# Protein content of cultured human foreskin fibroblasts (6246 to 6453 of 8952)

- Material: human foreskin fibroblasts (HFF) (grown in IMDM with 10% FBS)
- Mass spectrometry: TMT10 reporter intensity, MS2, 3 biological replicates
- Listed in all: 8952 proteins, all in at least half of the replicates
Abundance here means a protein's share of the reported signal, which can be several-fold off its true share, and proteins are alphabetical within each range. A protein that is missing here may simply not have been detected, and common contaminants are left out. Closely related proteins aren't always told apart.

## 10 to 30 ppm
- ABHD17B (Alpha/beta hydrolase domain-containing protein 17B)
- ADGRG6 (Adhesion G-protein coupled receptor G6)
- ADNP2 (Activity-dependent neuroprotector homeobox protein 2)
- ALG11 (GDP-Man:Man(3)GlcNAc(2)-PP-Dol alpha-1,2-mannosyltransferase)
- ALG8 (Dolichyl pyrophosphate Glc1Man9GlcNAc2 alpha-1,3-glucosyltransferase)
- ALKBH2 (DNA oxidative demethylase ALKBH2)
- APBA1 (Amyloid-beta A4 precursor protein-binding family A member 1)
- APH1A (Gamma-secretase subunit APH-1A)
- ARHGAP23 (Rho GTPase-activating protein 23)
- ARL14EP (ARL14 effector protein)
- ASF1A (Histone chaperone ASF1A)
- ATG2A (Autophagy-related protein 2 homolog A)
- BRCA1 (Breast cancer type 1 susceptibility protein)
- C18orf21 (UPF0711 protein C18orf21)
- CAMKV (CaM kinase-like vesicle-associated protein)
- CCDC174 (Coiled-coil domain-containing protein 174)
- CDC25A (M-phase inducer phosphatase 1)
- CDC37L1 (Hsp90 co-chaperone Cdc37-like 1)
- CEP162 (Centrosomal protein of 162 kDa)
- CEP85 (Centrosomal protein of 85 kDa)
- CFAP97 (Cilia- and flagella-associated protein 97)
- CHCHD6 (MICOS complex subunit MIC25)
- CHD9 (Chromodomain-helicase-DNA-binding protein 9)
- CLEC11A (C-type lectin domain family 11 member A)
- CMTM3 (CKLF-like MARVEL transmembrane domain-containing protein 3)
- CNOT7 (CCR4-NOT transcription complex subunit 7)
- COA6 (Cytochrome c oxidase assembly factor 6 homolog)
- COX11 (Cytochrome c oxidase assembly protein COX11, mitochondrial)
- CPQ (Carboxypeptidase Q)
- CRELD1 (Protein disulfide isomerase CRELD1)
- DAGLB (Diacylglycerol lipase-beta)
- DCAF6 (DDB1- and CUL4-associated factor 6)
- DCUN1D3 (DCN1-like protein 3)
- DCX (Neuronal migration protein doublecortin)
- DDX11 (ATP-dependent DNA helicase DDX11)
- DGKZ (Diacylglycerol kinase zeta)
- DGUOK (Deoxyguanosine kinase, mitochondrial)
- DHRS11 (Dehydrogenase/reductase SDR family member 11)
- DOP1B (Protein DOP1B)
- DPH3 (Diphthamide biosynthesis protein 3)
- DPP8 (Dipeptidyl peptidase 8)
- DTD2 (D-aminoacyl-tRNA deacylase 2)
- DTWD1 (tRNA-uridine aminocarboxypropyltransferase 1)
- ECSIT (Evolutionarily conserved signaling intermediate in Toll pathway, mitochondrial)
- EIF4EBP2 (Eukaryotic translation initiation factor 4E-binding protein 2)
- EMC10 (ER membrane protein complex subunit 10)
- EMILIN3 (EMILIN-3)
- ENPP2 (Autotaxin)
- ESRP2 (Epithelial splicing regulatory protein 2)
- EVI5 (Ecotropic viral integration site 5 protein homolog)
- F11 (Coagulation factor XI)
- FAM3A (Protein FAM3A)
- FERMT3 (Fermitin family homolog 3)
- FGD6 (FYVE, RhoGEF and PH domain-containing protein 6)
- FLRT3 (Leucine-rich repeat transmembrane protein FLRT3)
- FOXO3 (Forkhead box protein O3)
- GDE1 (Glycerophosphodiester phosphodiesterase 1)
- GLRX5 (Glutaredoxin-related protein 5, mitochondrial)
- GLT8D2 (Glycosyltransferase 8 domain-containing protein 2)
- GMNN (Geminin)
- GNAO1 (Guanine nucleotide-binding protein G(o) subunit alpha)
- GNG2 (Guanine nucleotide-binding protein G(I)/G(S)/G(O) subunit gamma-2)
- GNPTAB (N-acetylglucosamine-1-phosphotransferase subunits alpha/beta)
- GPC2 (Glypican-2)
- GPR50 (Melatonin-related receptor)
- GRK6 (G protein-coupled receptor kinase 6)
- GSDMA (Gasdermin-A)
- HCFC2 (Host cell factor 2)
- HDAC5 (Histone deacetylase 5)
- HIVEP1 (Zinc finger protein 40)
- HS2ST1 (Heparan sulfate 2-O-sulfotransferase 1)
- ICMT (Protein-S-isoprenylcysteine O-methyltransferase)
- IFI35 (Interferon-induced 35 kDa protein)
- ILRUN (Protein ILRUN)
- ITFG2 (KICSTOR complex protein ITFG2)
- ITGB1BP1 (Integrin beta-1-binding protein 1)
- KCMF1 (E3 ubiquitin-protein ligase KCMF1)
- KDM8 (Bifunctional peptidase and arginyl-hydroxylase JMJD5)
- KIF16B (Kinesin-like protein KIF16B)
- KIF18B (Kinesin-like protein KIF18B)
- KLHL4 (Kelch-like protein 4)
- LARP1B (La-related protein 1B)
- LCMT2 (tRNA wybutosine-synthesizing protein 4)
- LIN54 (Protein lin-54 homolog)
- LMAN2L (VIP36-like protein)
- MACO1 (Macoilin)
- MAF1 (Repressor of RNA polymerase III transcription MAF1 homolog)
- MARK1 (Serine/threonine-protein kinase MARK1)
- MARS2 (Methionine--tRNA ligase, mitochondrial)
- MED10 (Mediator of RNA polymerase II transcription subunit 10)
- MEF2D (Myocyte-specific enhancer factor 2D)
- MEX3D (RNA-binding protein MEX3D)
- MLST8 (Target of rapamycin complex subunit LST8)
- MOCS1 (Molybdenum cofactor biosynthesis protein 1)
- MPDU1 (Mannose-P-dolichol utilization defect 1 protein)
- MRPL21 (Large ribosomal subunit protein bL21m)
- MSMO1 (Methylsterol monooxygenase 1)
- MT1F (Metallothionein-1F)
- MYH11 (Myosin-11)
- MYL3 (Myosin light chain 3)
- NDUFAF1 (Complex I intermediate-associated protein 30, mitochondrial)
- NFKBIB (NF-kappa-B inhibitor beta)
- NGRN (Neugrin)
- NHP2 (H/ACA ribonucleoprotein complex subunit 2)
- NKIRAS1 (NF-kappa-B inhibitor-interacting Ras-like protein 1)
- NMI (N-myc-interactor)
- NOTCH1 (Neurogenic locus notch homolog protein 1)
- NR6A1 (Nuclear receptor subfamily 6 group A member 1)
- NSL1 (Kinetochore-associated protein NSL1 homolog)
- NTM (Neurotrimin)
- NUDT3 (Diphosphoinositol polyphosphate phosphohydrolase 1)
- OLFM2 (Noelin-2)
- OSBPL2 (Oxysterol-binding protein-related protein 2)
- OSBPL6 (Oxysterol-binding protein-related protein 6)
- OSGEPL1 (tRNA N6-adenosine threonylcarbamoyltransferase, mitochondrial)
- PCMTD2 (Protein-L-isoaspartate O-methyltransferase domain-containing protein 2)
- PCNX3 (Pecanex-like protein 3)
- PHYHD1 (Phytanoyl-CoA dioxygenase domain-containing protein 1)
- PIMREG (Protein PIMREG)
- PITPNC1 (Cytoplasmic phosphatidylinositol transfer protein 1)
- PLBD1 (Phospholipase B-like 1)
- PLCG2 (1-phosphatidylinositol 4,5-bisphosphate phosphodiesterase gamma-2)
- PNMA8A (Paraneoplastic antigen-like protein 8A)
- POLR2I (DNA-directed RNA polymerase II subunit RPB9)
- POLR2K (DNA-directed RNA polymerases I, II, and III subunit RPABC4)
- PPM1L (Protein phosphatase 1L)
- PPP1R35 (Protein phosphatase 1 regulatory subunit 35)
- PRKAA2 (5'-AMP-activated protein kinase catalytic subunit alpha-2)
- PRKAG2 (5'-AMP-activated protein kinase subunit gamma-2)
- PRKAR1B (cAMP-dependent protein kinase type I-beta regulatory subunit)
- PRKCZ (Protein kinase C zeta type)
- PRKD1 (Serine/threonine-protein kinase D1)
- PROSER1 (Proline and serine-rich protein 1)
- PSMB10 (Proteasome subunit beta type-10)
- PTGR2 (Prostaglandin reductase 2)
- PUS7L (Pseudouridylate synthase PUS7L)
- PWWP3A (PWWP domain-containing DNA repair factor 3A)
- RAB24 (Ras-related protein Rab-24)
- RAB27A (Ras-related protein Rab-27A)
- RASGRF2 (Ras-specific guanine nucleotide-releasing factor 2)
- RC3H1 (Roquin-1)
- RFLNB (Refilin-B)
- RGL2 (Ral guanine nucleotide dissociation stimulator-like 2)
- RNASET2 (Ribonuclease T2)
- RNF181 (E3 ubiquitin-protein ligase RNF181)
- RNF34 (E3 ubiquitin-protein ligase RNF34)
- RYBP (RING1 and YY1-binding protein)
- SALL3 (Sal-like protein 3)
- SAP30L (Histone deacetylase complex subunit SAP30L)
- SCARF2 (Scavenger receptor class F member 2)
- SDCCAG8 (Serologically defined colon cancer antigen 8)
- SELENOW (Selenoprotein W)
- SESN2 (Sestrin-2)
- SFXN4 (Sideroflexin-4)
- SIPA1L2 (Signal-induced proliferation-associated 1-like protein 2)
- SIX3 (Homeobox protein SIX3)
- SKA2 (Spindle and kinetochore-associated protein 2)
- SLC25A17 (Peroxisomal membrane protein PMP34)
- SLC30A7 (Zinc transporter 7)
- SLC7A6OS (Probable RNA polymerase II nuclear localization protein SLC7A6OS)
- SLC9A7 (Sodium/hydrogen exchanger 7)
- SMC1B (Structural maintenance of chromosomes protein 1B)
- SNX16 (Sorting nexin-16)
- SNX21 (Sorting nexin-21)
- SP3 (Transcription factor Sp3)
- SPICE1 (Spindle and centriole-associated protein 1)
- SPINDOC (Spindlin interactor and repressor of chromatin-binding protein)
- SPIRE1 (Protein spire homolog 1)
- SPRY4 (Protein sprouty homolog 4)
- SRGAP3 (SLIT-ROBO Rho GTPase-activating protein 3)
- SS18 (Protein SSXT)
- SSBP3 (Single-stranded DNA-binding protein 3)
- SSH3 (Protein phosphatase Slingshot homolog 3)
- STEAP3 (Metalloreductase STEAP3)
- SYDE1 (Rho GTPase-activating protein SYDE1)
- TAF9B (Transcription initiation factor TFIID subunit 9B)
- TEFM (Transcription elongation factor, mitochondrial)
- TENM4 (Teneurin-4)
- TFPI (Tissue factor pathway inhibitor)
- TMEM223 (Transmembrane protein 223)
- TMEM259 (Membralin)
- TNRC18 (Trinucleotide repeat-containing gene 18 protein)
- TNRC6A (Trinucleotide repeat-containing gene 6A protein)
- TRAF6 (TNF receptor-associated factor 6)
- TRAF7 (E3 ubiquitin-protein ligase TRAF7)
- TRMT10A (tRNA methyltransferase 10 homolog A)
- TRMU (Mitochondrial tRNA-specific 2-thiouridylase 1)
- TSEN2 (tRNA-splicing endonuclease subunit Sen2)
- TSTD2 (Thiosulfate sulfurtransferase/rhodanese-like domain-containing protein 2)
- TTC12 (Tetratricopeptide repeat protein 12)
- TVP23B/TVP23C (Golgi apparatus membrane protein TVP23 homolog B)
- UNK (RING finger protein unkempt homolog)
- URGCP (Up-regulator of cell proliferation)
- USP38 (Ubiquitin carboxyl-terminal hydrolase 38)
- VAMP4 (Vesicle-associated membrane protein 4)
- WASF3 (Actin-binding protein WASF3)
- WDR81 (WD repeat-containing protein 81)
- WIPI1 (WD repeat domain phosphoinositide-interacting protein 1)
- YPEL5 (Protein yippee-like 5)
- ZBTB14 (Zinc finger and BTB domain-containing protein 14)
- ZBTB34 (Zinc finger and BTB domain-containing protein 34)
- ZBTB40 (Zinc finger and BTB domain-containing protein 40)
- ZC3HAV1L (Zinc finger CCCH-type antiviral protein 1-like)
- ZIC3/ZIC1 (Zinc finger protein ZIC 3)
- ZKSCAN8 (Zinc finger protein with KRAB and SCAN domains 8)
- ZNF507 (Zinc finger protein 507)
- ZNF724 (Zinc finger protein 724)
- ZNF813 (Zinc finger protein 813)